== VEZF1, Vascular endothelial zinc finger 1 in Homo sapiens [Q14119] ==

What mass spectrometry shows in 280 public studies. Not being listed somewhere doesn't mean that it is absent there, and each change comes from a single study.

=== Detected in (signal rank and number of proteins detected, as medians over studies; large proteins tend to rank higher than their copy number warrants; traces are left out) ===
• BE(2)-C cells; #1400 of 7400 (1 study)
• H460 cells; #1400 of 6500 (1 study)
• neural progenitor cells; #1800 of 7300 (3 studies, 1700 to 3100)
• CD34+ hematopoietic stem/progenitor cells; #1800 of 7000 (1 study)
• iPSC-derived cardiac cells; #2000 of 6800 (1 study)
• medulloblastoma tumor; #2200 of 8300 (1 study)
• HSMM-C3 cells; #1600 of 4100 (1 study)
• double-positive cells; #2000 of 5800 (1 study)
• Merkel cell carcinoma xenograft tumor (Homo sapiens with Mus musculus); #2900 of 11000 (1 study)
• neurons; #2100 of 5800 (1 study)
• mobilized peripheral blood CD34+ cells; #2600 of 8300 (1 study)
• D283 Med cells; #2800 of 9600 (1 study)
• naive T cells; #2100 of 5400 (1 study)
• IMR-90 cells; #2500 of 7500 (1 study)
• patient-derived glioblastoma cells; #1900 of 4100 (1 study)
• RH36 cells; #2000 of 4300 (1 study)
• T-ALL cells; #2700 of 7500 (1 study)
• iPSC-derived neuronal cells; #2700 of 7600 (1 study)
• T cells; #2000 of 4000 (1 study)
• H441 cells; #2700 of 7600 (1 study)
• SH-SY5Y cells; #2800 of 8000 (10 studies, middle half 2300 to 4300)
• skin tumor; #2600 of 6500 (1 study)
• embryonic stem cells; #3000 of 9000 (3 studies, 2800 to 4700)
• low-grade serous ovarian carcinoma cell lines; #2400 of 5500 (1 study)
• AML cells; #2500 of 6000 (1 study)
• SEM cells; #3000 of 8100 (1 study)
• diffuse intrinsic pontine glioma cells; #1700 of 2600 (1 study)
• leukemic stem/progenitor cells; #3000 of 7800 (1 study)
• SK-N-BE(2) cells (Homo sapiens with Human alphaherpesvirus 3); #2500 of 5600 (1 study)
• Kasumi-1 cells; #2300 of 4500 (1 study)
• MOLT-4 cells; #2600 of 5600 (2 studies, 1900 to 3300)
• JJN-3 cells; #3200 of 8400 (1 study)
• medulloblastoma; #3100 of 7700 (2 studies, 2200 to 4000)
• 143B cells; #2400 of 4500 (1 study)
• Ishikawa cells; #2900 of 6800 (1 study)
• glioma stem cells; #3400 of 8500 (2 studies, 2300 to 4400)
• cervical squamous cell carcinoma cells; #2900 of 6300 (1 study)
• hESC-derived organoids; #3100 of 7200 (1 study)
• HFFF-TERT fibroblasts; #3100 of 6900 (2 studies, 2700 to 3400)
• OCI cells; #2000 of 2900 (1 study)
• cerebral organoids; #2900 of 6100 (2 studies, 2500 to 3300)
• 22Rv1 cells; #2700 of 5100 (3 studies, 1700 to 4700)
• U2OS cells; #3300 of 7400 (7 studies, 1900 to 4200)
• fibroblasts; #3300 of 7500 (2 studies, 3200 to 3400)
• MDA-MB-231 cells; #3400 of 7700 (5 studies, 1900 to 5500)
• ARPE-19 cells; #3500 of 8300 (1 study)
• HaCaT cells (Homo sapiens with Human alphaherpesvirus 1); #3200 of 6600 (1 study)
• A549 cells (Homo sapiens with Influenza A virus); #3600 of 8600 (1 study)
• colorectal cancer organoids; #3200 of 6400 (1 study)
• acute myeloid leukemia cells; #2600 of 4300 (1 study)
• pluripotent stem cell-derived neurons; #2600 of 4100 (1 study)
• HFFF-TERT fibroblasts (Homo sapiens with Vaccinia virus); #3300 of 6900 (2 studies, 2900 to 3800)
• HEK293T cells; #3500 of 7500 (6 studies, 980 to 5000)
• embryoid bodies; #3900 of 9500 (1 study)
• A549-hACE2 cells (Homo sapiens with Severe acute respiratory syndrome coronavirus 2); #3300 of 6700 (1 study)
• NCI-H929 cells; #3700 of 8500 (1 study)
• HCCLM3 cells; #3100 of 5800 (1 study)
• A549-hACE2 cells; #3300 of 6700 (1 study)
• fibroblasts (Homo sapiens with Murine respirovirus); #3500 of 7300 (1 study)
• anterior lens capsule; #3000 of 5500 (1 study)
• memory T cells; #3000 of 5500 (1 study)
• LS180 cells; #4300 of 11000 (1 study)
• CD4+CCR6+ T cells; #2900 of 5000 (1 study)
• germinal vesicle oocytes; #3200 of 6000 (1 study)
• HFFF-TERT fibroblasts (Homo sapiens with human cytomegalovirus); #3100 of 5800 (1 study)
• NCI-H660 cells; #4000 of 9500 (1 study)
• iPSC-derived cardiomyocytes; #4400 of 11000 (1 study)
• EBC-1 cells; #3500 of 7100 (1 study)
• VL-17A cells; #3300 of 6100 (1 study)
• MKL-1 cells (Homo sapiens with Merkel cell polyomavirus); #2600 of 3900 (1 study)
• iPSC-derived neural cells; #3900 of 8300 (1 study)
• 1321N1 cells; #4400 of 11000 (1 study)
• MIA PaCa-2 cells; #3300 of 6100 (1 study)
• SK-MEL-28 cells; #4400 of 11000 (1 study)
• gastric cancer cell lines; #3700 of 7500 (1 study)
• BeWo b30 cells; #2700 of 4000 (1 study)
• articular chondrocytes; #3600 of 7200 (1 study)
• HCC1937 cells; #2700 of 4100 (1 study)
• trophectoderm-like cells; #4000 of 8600 (1 study)
• RD cells; #3800 of 7700 (2 studies, 2500 to 5100)
• vertebra bone marrow; #3200 of 5400 (1 study)
• CD4+ T cells; #3800 of 7700 (2 studies, 3600 to 4000)
• SW480 cells; #3600 of 6900 (5 studies, 2800 to 5300)
• foreskin fibroblasts; #4100 of 9000 (1 study)
• peripheral blood leukocytes; #2800 of 4100 (1 study)
• A549-ACE2 cells (Homo sapiens with Severe acute respiratory syndrome coronavirus 2); #3300 of 5700 (1 study)
• tumor; #3500 of 6200 (1 study)
• VCaP cells; #3700 of 7100 (1 study)
• K562 cells; #3800 of 7500 (5 studies, 1100 to 4900)
• peripheral blood AML blasts; #3300 of 5500 (1 study)
• A549-ACE2 cells (Homo sapiens with Severe acute respiratory syndrome-related coronavirus); #3400 of 5700 (1 study)
• pancreas; #3500 of 6200 (1 study)
• HEL cells; #3300 of 5500 (1 study)
• A375 cells; #3600 of 6200 (5 studies, 1800 to 5500)
• pelvis bone marrow; #3400 of 5500 (1 study)
• telencephalic organoids; #3500 of 5900 (1 study)
• LGG275 astrocytoma cells; #3300 of 5300 (1 study)
• RS4;11 cells; #3500 of 5800 (1 study)
• LM2 cells; #3900 of 7100 (1 study)
• A549-ACE2 cells; #3500 of 5700 (1 study)
• SNU-C5 cells (Homo sapiens with Escherichia coli); #4400 of 9100 (1 study)
• SW620 cells; #3900 of 7000 (2 studies, 3800 to 4000)
• induced pluripotent stem cells; #4200 of 8000 (7 studies, 2900 to 5100)
• HT-29 cells; #4600 of 9400 (2 studies, 4000 to 5100)
• peripheral blood mononuclear cells; #3800 of 6500 (2 studies, 3200 to 4400)
• ovarian tumor; #4200 of 8100 (2 studies, 3800 to 4700)
• OCI-Ly1 cells; #4200 of 7900 (1 study)
• luminal progenitor cells; #3600 of 5800 (1 study)
• peripheral blood leukemia cells; #3500 of 5600 (2 studies, 3500 to 3600)
• SK-N-BE(2) cells; #3900 of 6600 (2 studies, 2500 to 5300)
• KM12L4a cells; #3600 of 5600 (1 study)
• lentoid bodies; #4500 of 8700 (1 study)
• HepG2 cells; #4200 of 7800 (5 studies, 2500 to 5700)
• HCT116 cells; #4300 of 7800 (9 studies, middle half 3900 to 4500)
• mesenchymal stem cells; #4200 of 7500 (1 study)
• SNU-C5 cells; #4300 of 8000 (1 study)
• K029A cells; #4000 of 6600 (1 study)
• Caco-2 cells (Homo sapiens with Severe acute respiratory syndrome coronavirus 2); #4200 of 7400 (1 study)
• tonsil; #3500 of 5000 (1 study)
• A549 cells (Homo sapiens with Simian adenovirus Y25 with Severe acute respiratory syndrome coronavirus 2); #4000 of 6400 (1 study)
• Caco-2 cells; #4300 of 7400 (1 study)
• Huh7 cells; #4300 of 7500 (4 studies, 3000 to 5700)
• KM12C cells; #4100 of 6800 (1 study)
• GSC456 glioblastoma stem cells; #4200 of 7000 (1 study)
• MCF7 cells; #4400 of 7900 (8 studies, middle half 4100 to 5000)
• KM12SM cells; #4100 of 6700 (1 study)
• HFFF-TERT fibroblasts (Homo sapiens with Human betaherpesvirus 5); #4400 of 7800 (1 study)
• colorectal tumor; #5000 of 10000 (1 study)
• Calu-3 cells; #4300 of 7400 (1 study)
• OVCAR-8 cells; #4000 of 6300 (2 studies, 3800 to 4200)
• MV4-11 cells; #4600 of 8400 (2 studies, 4300 to 4900)
• A549 cells; #4200 of 6900 (10 studies, middle half 3800 to 4200)
• HPAC cells; #3900 of 6100 (1 study)
• PC-3 cells; #4400 of 7500 (3 studies, 1600 to 6100)
• PANC-1 cells; #4400 of 7200 (2 studies, 3800 to 5000)
• iPSC-derived midbrain progenitor cells; #4200 of 6700 (1 study)
• LPS141 cells; #4200 of 6600 (1 study)
• SUM159PT cells; #4100 of 6400 (1 study)
• pancreatic tumor; #4700 of 8200 (2 studies)
• PL-21 cells; #3900 of 5700 (1 study)
• A549 cells (Homo sapiens with Human adenovirus C serotype 5); #3900 of 5600 (1 study)
• Jurkat cells; #4600 of 7600 (6 studies, 2400 to 5300)
• BT-20 cells; #4700 of 8100 (1 study)
• COR-L24 cells; #4800 of 8500 (1 study)
• OECM-1 cells; #4300 of 6700 (1 study)
• mesangial cells; #4400 of 6800 (1 study)
• renal proximal tubular epithelial cells (Homo sapiens with BK polyomavirus); #4600 of 7500 (1 study)
• Calu-3 cells (Homo sapiens with Severe acute respiratory syndrome coronavirus 2); #4600 of 7400 (1 study)
• HMy2.C1R cells; #4700 of 7700 (1 study)
• prostate cancer cells; #5300 of 9600 (1 study)
• DLD-1 cells; #5200 of 9300 (2 studies, 4700 to 5700)
• renal proximal tubular epithelial cells; #4700 of 7500 (1 study)
• N/TERT-1 keratinocytes; #4500 of 6900 (1 study)
• HEK293 cells; #4600 of 7300 (13 studies, middle half 3300 to 4900)
• prostate cancer organoids; #4600 of 7100 (1 study)
• SNU-423 cells; #4400 of 6600 (1 study)
• BLM cells; #4800 of 7700 (1 study)
• 293T cells; #4800 of 7600 (1 study)
• PSN1 cells; #5200 of 8900 (1 study)
• Huh7 cells (Homo sapiens with Severe acute respiratory syndrome coronavirus 2); #4800 of 7600 (1 study)
• colon organoids; #4800 of 7500 (1 study)
• MD55A3 cells; #4800 of 7700 (1 study)
• A-498 cells; #4700 of 7400 (1 study)
• melanoma cells; #4800 of 7400 (1 study)
• U937 cells; #4700 of 7300 (1 study)
• HaCaT cells; #5100 of 8400 (3 studies, 2900 to 5500)
• HUVEC; #5200 of 8900 (2 studies, 5000 to 5500)
• 293T cells (Homo sapiens with Severe acute respiratory syndrome coronavirus 2); #4900 of 7600 (1 study)
• GAMG cells; #4800 of 7400 (1 study)
• NALM-6 cells; #5000 of 8100 (1 study)
• A431 cells; #5000 of 8000 (2 studies, 4900 to 5100)
• TIG-3 cells; #4600 of 6700 (1 study)
• cultured cancer cells; #5200 of 8300 (1 study)
• Ewing sarcoma cells; #4900 of 7300 (1 study)
• MDA-MB-468 cells; #6000 of 11000 (1 study)
• SK-MEL-2 cells; #5200 of 8000 (1 study)
• RKO cells; #4900 of 7300 (2 studies, 4800 to 5000)
• HMC3 cells; #5200 of 8100 (2 studies, 4800 to 5600)
• KYSE-270 cells; #5300 of 8300 (1 study)
• retinal pigment epithelium; #4900 of 7100 (1 study)
• SK-MEL-147 cells; #5200 of 8000 (1 study)
• urothelial cells (Homo sapiens with BK polyomavirus); #5100 of 7500 (1 study)
• MAST109 cells; #5500 of 8700 (1 study)
• urothelial cells; #5200 of 7500 (1 study)
• KCNR cells; #5600 of 8700 (1 study)
• head and neck squamous cell carcinoma tumor; #5800 of 9200 (1 study)
• RC-K8 cells; #5300 of 7800 (1 study)
• iPSC-derived macrophages; #5800 of 9100 (1 study)
• kidney tubular epithelial cells; #6000 of 9200 (1 study)

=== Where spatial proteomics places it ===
• nucleus; NCI-H1568 cells, U2OS cells, HEK293 cells, SGBS preadipocytes, iNeurons

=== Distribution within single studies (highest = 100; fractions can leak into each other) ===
• autonomic ganglia cancer cell lines 100, bone cancer cell lines 84, haematopoietic and lymphoid cancer cell lines 84, prostate cancer cell lines 72, down to pleura cancer cell lines 35
• MCF7 cells 100, LCC2 cells 76, HCC70 cells 61, HCC1569 cells 57, down to HCC1937 cells 33
• MCF7 cells 100, CAL-51 cells 85, HCC1143 cells 81, T47D cells 75, down to BT-20 cells 43
• HCC1599 cells 100, SUM185PE cells 68, MDA-MB-231 cells 64, MDA-MB-453 cells 55, down to BT-549 cells 36
• embryoid bodies 100, embryonic stem cells 86, foreskin fibroblasts 50
• COG-LL-319h cells 100, COG-LL-402h cells 99, HPB-ALL cells 87, MHH-CALL-4 cells 87, down to COG-LL-356h cells 33
• fractions of neural stem cells: nucleus 100, whole 22, cytosol 5

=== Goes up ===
• primary human brain astrocytes cultured from healthy cortical tissue; HIV-1 and SARS-CoV-2 co-infection vs mock: 1.4-fold (n=3)
• human Calu-3 lung adenocarcinoma cells; alpha variant SARS-CoV-2 (3 days) vs not infected: 1.3-fold (n=3)
• human cerebral organoids derived from stem cells; day 25 vs day 0 of differentiation: 1.7-fold (n=4)
• embryoid bodies differentiated from human hi12 iPSCs vs human hi12 induced pluripotent stem cells; embryoid bodies vs iPSCs: 1.5-fold (n=3)
• human HAP1 cells; NUP58 hypomorphic mutant clones vs empty vector control, both early passage: 1.5-fold (n=3)
• human HEK293T cells; cPDS vs untreated: 1.8-fold (n=5)
• human HEK293T cells; cysteine-free medium vs complete medium (24 h): 1.6-fold (n=4)
• human HMC3 microglial cells; narciclasine (24 h) vs DMSO: 1.6-fold (n=3)
• human HMC3 microglial cells; Torin2 (24 h) vs DMSO: 1.6-fold (n=3)
• human induced pluripotent stem cells 201B7 vs human dermal fibroblasts HDF1388 in culture; iPSC 201B7 vs parental dermal fibroblasts: 2-fold (n=3)
• human NGN3-inducible iPSC-derived neurons (NGN3m line) differentiated in culture; day 3 vs day 0 of doxycycline-induced NGN3 differentiation: 2.3-fold (n=3)
• human NGN3-inducible iPSC-derived neurons (NGN3m line) differentiated in culture; day 5 vs day 0 of doxycycline-induced NGN3 differentiation: 2.4-fold (n=3)
• human Ff-I01 iPSCs differentiated into hepatocyte-like cells in 2D culture; day 7 of differentiation vs day 0 iPSCs: 1.5-fold (n=3)
• human Jurkat T cells; activation for 6 h vs unstimulated: 2.2-fold (n=3)
• human Jurkat T cells; activation for 18 h vs unstimulated: 1.7-fold (n=3)
• early-stage non-small cell lung cancer tumours; large cell neuroendocrine carcinoma vs adenocarcinoma: 1.7-fold (n=10)
• human SH-SY5Y neuroblastoma cells; differentiated vs undifferentiated, wild type: 1.6-fold (n=3)
• vastus lateralis skeletal muscle of adult men; long-term endurance training vs untrained, in men: 1.4-fold (n=9)
• human THP-1 cells; Semliki Forest virus infection vs mock: 3.3-fold (n=4)
• human U1 promonocytic cells latently infected with HIV-1; DON plus prostratin vs untreated: 1.4-fold (n=3)
• human U251 glioblastoma cells; 10 µM L41 (72 h) vs untreated: 1.5-fold (n=3)

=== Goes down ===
• human A549 cells; PR8 virus with NS1 F103/M106 infection vs mock: 1.5-fold (n=6)
• human A549 lung adenocarcinoma cells; bleomycin (60 ug/mL, 72 h) vs DMSO control: 1.8-fold (n=5)
• primary B cells isolated from human peripheral blood and cultured; EBV infection (2 days) vs uninfected: 1.4-fold (n=3)
• primary B cells isolated from human peripheral blood and cultured; EBV infection (4 days) vs uninfected: 3.1-fold (n=3)
• primary B cells isolated from human peripheral blood and cultured; EBV infection (7 days) vs uninfected: 3.1-fold (n=3)
• primary B cells isolated from human peripheral blood and cultured; EBV infection (14 days) vs uninfected: 3.1-fold (n=3)
• primary B cells isolated from human peripheral blood and cultured; EBV infection (28 days) vs uninfected: 3-fold (n=3)
• differentiated epithelial cells of human colon organoids grown in vitro vs stem cells of human colon organoids grown in vitro; differentiated cells vs stem cells: 1.6-fold (n=3)
• 10-week cortical organoids differentiated from human induced pluripotent stem cells vs human induced pluripotent stem cells (UCLiOO017-A-1 line); cortical organoids (BrainPhys medium) vs undifferentiated iPSCs: 1.9-fold (n=3)
• cultured human cells; covalent PIN1 inhibitor CL41 vs DMSO: 1.6-fold (n=2)
• cultured human cells; covalent PIN1 inhibitor CL71 vs DMSO: 1.4-fold (n=2)
• pan-cytokeratin-positive keratinocytes laser-microdissected from FFPE skin biopsies of people; toxic epidermal necrolysis vs healthy skin: 2-fold (n=5)
• patient-derived GNS166 glioma stem cells cultured as adherent neural stem cell cultures; 5 µM FRB56 vs untreated: 1.7-fold (n=4)
• human HCC827 lung adenocarcinoma cells; gefitinib-resistant HCC827/GR vs parental HCC827: 1.6-fold (n=3)
• human HCT116 colorectal cancer cells; BRG1 knockout after 8 months vs early time point: 1.3-fold (n=2)
• human HFF-1 foreskin fibroblasts; HCMV infection (72 h) vs mock, in wild-type cells: 1.6-fold (n=4)
• proliferative early-passage human IMR90 lung fibroblasts; Inflachromene (5 days) vs untreated: 1.9-fold (n=3)
• proliferative early-passage human IMR90 lung fibroblasts; hydrogen peroxide (2 h, lysed 24 h later) vs untreated: 1.7-fold (n=3)
• human iPSC-derived cells carrying doxycycline-inducible NGN2, cultured feeder-free; day 7 of neuronal induction vs undifferentiated iPSCs: 1.6-fold (n=3)
• human Ff-I01 iPSCs differentiated into hepatocyte-like cells in 2D culture; day 21 of differentiation vs day 0 iPSCs: 1.7-fold (n=3)
• human jejunal enteroids derived from adult stem cells; apical-out suspension culture vs Matrigel culture, both in differentiation medium for 6 days: 2.5-fold (n=4)
• human MCF7 breast cancer cells; STARD7 shRNA knockdown vs control shRNA: 1.6-fold (n=3)
• human MDA-MB-231 breast cancer cells; palbociclib (7 days) vs DMSO, in serum-containing medium: 2.8-fold (n=2)
• human MDA-MB-231 breast cancer cells; palbociclib (7 days) vs DMSO, serum-free medium for the last 24 h: 2.7-fold (n=3)
• human MDA-MB-231 breast cancer cells; actinomycin D (18 h) vs untreated: 1.6-fold (n=5)
• human MDA-MB-231 triple-negative breast cancer cells; radioresistant vs parental (radiosensitive): 1.9-fold (n=3)
• human NCI-H510 small cell lung cancer cells with doxycycline-inducible ONECUT2; ONECUT2 induction with doxycycline vs uninduced: 1.6-fold (n=4)
• human PANC-1 pancreatic cancer cells; RMC-7977 (168 h) vs DMSO: 1.6-fold (n=3)
• human PaTu-8902 pancreatic cancer cells; 500 nM brequinar (7 days) vs DMSO: 1.4-fold (n=3)
• human PaTu-8902 pancreatic cancer cells; 5 uM brequinar (7 days) vs DMSO: 1.8-fold (n=3)
• human ReNcell neural stem cells differentiated into neurons; day 18 vs day 0 of neuronal induction, 2D culture: 1.5-fold (n=2)
• human SH-SY5Y neuroblastoma cells; differentiation for 10 days vs undifferentiated, wild type: 1.7-fold (n=3)
• human U251 glioblastoma cells under continuous temozolomide treatment; temozolomide for 3 days vs untreated: 1.6-fold (n=5)
• human U251 glioblastoma cells under continuous temozolomide treatment; temozolomide for 6 days vs untreated: 1.6-fold (n=5)
• human U251 glioblastoma cells under continuous temozolomide treatment; temozolomide for 10 days vs untreated: 1.6-fold (n=5)
• chromatin fraction of human U2OS cells; H2O2 (20 min) vs untreated: 1.7-fold (n=4)
• human VCaP prostate cancer cells after 2 days in hormone-deprived medium; 1 nM R1881 for 14 h vs DMSO: 1.5-fold (n=3)
• human WI-38 fibroblast cells; aging vs control: 3.4-fold

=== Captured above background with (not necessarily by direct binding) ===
• BirA fusion streptavidin pull-downs from human CTV-1 cells; PU.1-BirA vs NLS-BirA: 4.9-fold (n=3)
• BirA fusion streptavidin pull-downs from human CTV-1 cells; PU.1 ΔQ-BirA vs NLS-BirA: 4.9-fold (n=3)
• RNA pull-downs from nuclear extract of human cultured cells; modified AMANZI A RNA pull-down vs sense control RNA pull-down: 2.7-fold (n=3)
• RNA pull-downs from nuclear extract of human cultured cells; unmodified AMANZI A RNA pull-down vs sense control RNA pull-down: 2.4-fold (n=3)
• anti-EZH2 pull-downs from human DIPG007 diffuse midline glioma cells vs anti-IgG control pull-downs from human DIPG007 diffuse midline glioma cells; EZH2 pull-down vs IgG control: 2.1-fold (n=3)
• anti-Strep pull-downs from human HEK293 Flp-In T-REx cells inducibly expressing SH-tagged bait; SH-SZT2 pull-down (starved) vs SH-GFP pull-down: quantified only in SZT2 starved (n=6)
• anti-FLAG pull-downs from human HEK293T cells; FLAG-SCRIB pull-down vs control pull-down: 320-fold (n=9)
• streptavidin pull-downs of biotinylated proteins from human HEK293T cells expressing miniTurbo fusions; ZNF746 miniTurbo pull-down (DMSO) vs NLS-miniTurbo control: quantified only in ZNF746 DMSO (n=3)
• streptavidin pull-downs of BioID fusions from human LNCaP cells; FOXA1-BioID vs GFP-BioID: 2.1-fold (n=3)
• anti-GFP pull-downs from human MDA-MB-231 breast cancer cells stably expressing GFP or GFP-PRICKLE1; GFP-PRICKLE1 pull-down vs GFP alone: quantified only in GFP-PRICKLE1 (n=2)
• streptavidin pull-downs of biotinylated proteins from human MRC-5/hTERT lung fibroblasts expressing TurboID fusions; IRF9-TurboID vs TurboID-GFP, both with IFN-α2 for 20 min: quantified only in IRF9 20 min (n=3)
• streptavidin pull-downs of biotinylated proteins from human MRC-5/hTERT lung fibroblasts expressing TurboID fusions; IRF9-TurboID vs TurboID-GFP, both with IFN-α2 for 120 min: quantified only in IRF9 120 min (n=3)
• anti-EVI1 immunoprecipitates from nuclear lysates of human MUTZ3 cells vs IgG control immunoprecipitates from nuclear lysates of human MUTZ3 cells; EVI1 IP vs IgG IP, in 4x PLDLS cells: quantified only in EVI1 IP PLDLS (n=3)
• neutravidin pull-downs of biotinylated proteins from human NB4 cells expressing BirA ligase; C/EBPα p42-BirA vs BirA alone: 2.9-fold (n=8)
• neutravidin pull-downs of biotinylated proteins from human NB4 cells expressing BirA ligase; C/EBPα p30-BirA vs BirA alone: 3.5-fold (n=4)
• streptavidin pull-downs of newly synthesized extracellular matrix proteins from human NCI-H358 lung carcinoma cells grown in decellularized rat lung scaffolds; Ac4GalNAz-labelled pull-down vs vehicle (DMSO) pull-down: quantified only in scaffold Ac4GalNAz (n=3)
• streptavidin pull-downs of newly synthesized extracellular matrix proteins from human NCI-H358 lung carcinoma cell tumoroids; Ac4GalNAz-labelled pull-down vs vehicle (DMSO) pull-down: quantified only in tumoroid Ac4GalNAz (n=4)
• anti-HA pull-downs from human SK-N-BE2 neuroblastoma cells expressing HA-tagged proteins; HA-NPHP4 wild-type pull-down vs HA-GFP alone: 3.4-fold (n=4)
• anti-HA pull-downs from human SK-N-BE2 neuroblastoma cells expressing HA-tagged proteins; HA-NPHP4 S862N pull-down vs HA-GFP alone: 3.6-fold (n=4)
• streptavidin pull-downs from human U2OS cells expressing myc-BirA* constructs; myc-BirA*-TLE1 proximity labelling vs myc-BirA* alone: quantified only in TLE1 bait (n=2)
• streptavidin pull-downs from human U2OS cells expressing myc-BirA* constructs; myc-BirA*-TLE3 proximity labelling vs myc-BirA* alone: quantified only in TLE3 bait (n=2)

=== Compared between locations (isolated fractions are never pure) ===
• Homo sapiens CD4+ T cells; nucleus vs cytosol, resting cells: 25-fold higher (n=3)
• Homo sapiens cultured cells; nucleus vs cytoplasm in mock-infected cells: 24-fold higher (n=4)
• Homo sapiens; foreskin fibroblasts vs H9 embryonic stem cells: 1.7-fold lower (n=3)
• sorted cells of the IDH1-mutant astrocytoma-derived line LGG275 after growth factor withdrawal; CD44-negative GLAST-negative oligodendrocyte-like cells vs CD44-positive GLAST-positive astrocyte-like cells: 2.7-fold higher (n=3)
• human neural stem cells; nucleus vs whole cell input: 4.4-fold higher (n=4)
• human neural stem cells; nucleus vs cytosol: 18-fold higher (n=4)
• Homo sapiens; hSYN1::dTomato+ neurons vs SOX2::EGFP+ progenitors at day 60: 1.7-fold lower (n=3)
• Homo sapiens; hSYN1::dTomato+ neurons vs SOX2::EGFP+ progenitors at day 90: 1.6-fold lower (n=3)
• Homo sapiens cell surface; RS4;11 B-ALL cells vs EBV B lymphoblastoid cells: 4-fold higher (n=3)
• Homo sapiens; whole adipose tissue vs stromal vascular fraction: 3.7-fold lower (n=7)

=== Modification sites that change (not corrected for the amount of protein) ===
• K66 acetylation (Q14119): human JJN3 multiple myeloma cells; KANSL2 knockout vs wild type: 1.3-fold lower (n=4)
• S197 phosphorylation (Q14119): human A549 cells; HBSS starvation (1 h) vs fed DMEM: 1.9-fold lower (n=6)
• S197 phosphorylation (Q14119): human pancreatic ductal adenocarcinoma cells; copanlisib plus subasumstat (24 h) vs vehicle control (24 h): 2-fold lower (n=3)
• S197 phosphorylation (Q14119): human pluripotent stem cells differentiating into cerebral organoids; 4 days vs 0 min of differentiation: 1.4-fold lower (n=4)
• S197 phosphorylation (Q14119): human pluripotent stem cells differentiating into cerebral organoids; 8 days vs 0 min of differentiation: 1.5-fold lower (n=4)
• S197 phosphorylation (Q14119): human SW-480 colorectal adenocarcinoma cells; LB-100 (4 µM, 12 h) vs untreated: 1.8-fold higher (n=4)
• S256 phosphorylation (Q14119): human SW-480 colorectal adenocarcinoma cells; LB-100 (4 µM, 12 h) vs untreated: 3.5-fold higher (n=4)
• S518 phosphorylation (Q14119): human BT-474 cells; 10% serum (10 min) vs untreated: 5.6-fold higher (n=4)
• S518 phosphorylation (Q14119): human cardiac myocytes (HCM) in culture; 10% serum (10 min) vs untreated: 3-fold higher (n=4)
• S518 phosphorylation (Q14119): human DLD-1 cells; 10% serum (10 min) vs untreated: 5.4-fold higher (n=4)
• S518 phosphorylation (Q14119): human HaCaT cells; 10% serum (10 min) vs untreated: 3.6-fold higher (n=4)
• S518 phosphorylation (Q14119): human ML-1 cells; 10% serum (10 min) vs untreated: 5.4-fold higher (n=4)